Title: Rattus norvegicus Single Ig IL-1-related receptor (Sigirr)

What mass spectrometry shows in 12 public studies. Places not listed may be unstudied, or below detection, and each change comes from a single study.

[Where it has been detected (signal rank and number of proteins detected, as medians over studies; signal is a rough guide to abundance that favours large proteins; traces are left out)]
  kidney tubules: no. 1600 of 5900 (1 study)
  glomerulus: no. 1900 of 6200 (1 study)
  liver: no. 1800 of 3500 (7 studies, 420 to 2800)
  kidney: no. 2300 of 6200 (4 studies, 1900 to 2600)
  INS-1E cells: no. 6700 of 10000 (1 study)

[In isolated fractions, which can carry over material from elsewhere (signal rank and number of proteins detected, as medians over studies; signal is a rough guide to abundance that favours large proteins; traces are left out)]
  liver, microsomes: no. 1600 of 5400 (1 study)

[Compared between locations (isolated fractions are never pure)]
  lung vs kidney, in Rattus norvegicus: 2.2× lower (n=4)
  testis vs kidney, in Rattus norvegicus: quantified only in kidney (n=4)